## ETHE1, persulfide dioxygenase (Ethe1), Rattus norvegicus

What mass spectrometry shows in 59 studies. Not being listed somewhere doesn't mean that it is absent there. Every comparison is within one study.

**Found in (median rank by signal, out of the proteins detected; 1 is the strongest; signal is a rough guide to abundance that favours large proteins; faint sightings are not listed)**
- colon: no. 76 of 1800 (1 study)
- kidney: no. 130 of 5100 (3 studies, 100 to 300)
- kidney tubules: no. 320 of 5900 (1 study)
- glomerulus: no. 380 of 6200 (1 study)
- liver: no. 420 of 3500 (8 studies, middle half 280 to 530)
- atrial cardiomyocytes: no. 570 of 4400 (1 study)
- primary hepatocytes: no. 460 of 2200 (1 study)
- submandibular gland: no. 930 of 4700 (1 study)
- lung: no. 1200 of 7600 (2 studies)
- NR8383 cells: no. 1100 of 6000 (1 study)
- bone marrow mesenchymal stromal cells: no. 1400 of 7300 (1 study)
- visual cortex: no. 720 of 1900 (1 study)
- testis: no. 1200 of 4400 (2 studies, 730 to 1700)
- Sertoli cells: no. 1300 of 4400 (1 study)
- trigeminal ganglion: no. 1400 of 4800 (1 study)
- left ventricle: no. 1400 of 5400 (1 study)
- right ventricle: no. 1500 of 5300 (1 study)
- skeletal muscle: no. 1200 of 3400 (1 study)
- medial amygdala: no. 1400 of 4500 (1 study)
- cultured neuronal cells: no. 1600 of 6300 (1 study)
- spinal dorsal horn: no. 850 of 1700 (1 study)
- medial prefrontal cortex: no. 1400 of 4500 (1 study)
- spinal cord: no. 1800 of 6700 (2 studies, 1700 to 1900)
- right atrium: no. 1700 of 5700 (1 study)
- brain: no. 1300 of 3600 (4 studies, 620 to 1700)
- left atrium: no. 1700 of 5600 (1 study)
- cardiomyocytes: no. 1600 of 4000 (3 studies, 1400 to 2000)
- cortical neurons: no. 1700 of 4700 (1 study)
- thymus: no. 1600 of 3800 (1 study)
- neocortex: no. 1400 of 3300 (1 study)
- heart: no. 1700 of 4600 (3 studies, 1600 to 2500)
- cardiac fibroblasts: no. 1500 of 2800 (1 study)
- ovary: no. 1400 of 2400 (1 study)
- spermatids: no. 2000 of 4200 (1 study)
- hippocampus: no. 2200 of 5200 (6 studies, 1200 to 3000)
- PC12 cells: no. 1900 of 3700 (2 studies, 1600 to 2100)
- nucleus accumbens: no. 2400 of 5900 (2 studies, 2300 to 2500)
- heart left ventricle: no. 1800 of 3300 (1 study)
- frontal cortex: no. 2500 of 5800 (2 studies, 1400 to 3700)
- spermatocytes: no. 2700 of 4300 (1 study)
- neurointermediate lobe of pituitary: no. 3600 of 7300 (2 studies, 3100 to 4000)
- INS-1E cells: no. 4400 of 10000 (1 study)
- INS-1 cells: no. 3400 of 5000 (1 study)
- primitive heart tube: no. 4100 of 7100 (1 study)
- heart primordium: no. 4400 of 7200 (1 study)

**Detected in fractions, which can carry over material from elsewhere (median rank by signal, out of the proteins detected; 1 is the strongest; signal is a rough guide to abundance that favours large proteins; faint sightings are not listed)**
- juxtamedullary renal cortex, depleted of abundant proteins: no. 110 of 1500 (1 study)
- outer renal cortex, depleted of abundant proteins: no. 110 of 1500 (1 study)
- kidney, mitochondria: no. 140 of 810 (1 study)
- INS-1E cells, membranes: no. 2600 of 9300 (1 study)

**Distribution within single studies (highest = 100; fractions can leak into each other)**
- kidney 100, testis 12, lung 6, skeletal muscle 6
- kidney 100, liver 40, testis 14, brain 14
- fractions of INS-1E cells: membranes 100, whole 46, cytoplasm 26, nucleus 19

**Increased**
- 3 days of differentiation vs undifferentiated myoblasts — membrane-enriched fraction of rat L6 myoblast cell line differentiated into myotubes — 1.5-fold (n=3)
- 7-day myotubes vs undifferentiated myoblasts — membrane-enriched fraction of rat L6 myoblast cell line differentiated into myotubes — 2-fold (n=3)
- Tbx18 transduction vs GFP transduction — neonatal rat ventricular myocytes in culture — 1.4-fold (n=5)

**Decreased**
- pregnancy (day 18 of gestation) vs non-pregnant — liver of adult female Wistar rats — 2-fold (n=7)

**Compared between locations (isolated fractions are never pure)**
- brain vs liver — Rattus norvegicus — 2.8-fold lower (n=3)
- cardiac fibroblasts vs cardiomyocytes — Rattus norvegicus — 1.9-fold higher (n=3)
- cytoplasm vs total lysate — Rattus norvegicus INS-1E cells — 2-fold lower (n=3)
- membrane fraction vs total lysate — Rattus norvegicus INS-1E cells — 1.8-fold higher (n=3)
- nucleus vs total lysate — Rattus norvegicus INS-1E cells — 2.5-fold lower (n=3)
- kidney vs liver — Rattus norvegicus — 2.2-fold higher (n=3)
- lung vs kidney — Rattus norvegicus — 18-fold lower (n=4)
- leg muscle vs kidney — Rattus norvegicus — 17-fold lower (n=4)
- testis vs kidney — Rattus norvegicus — 8.2-fold lower (n=4)
- testis vs liver — Rattus norvegicus — 2.5-fold lower (n=3)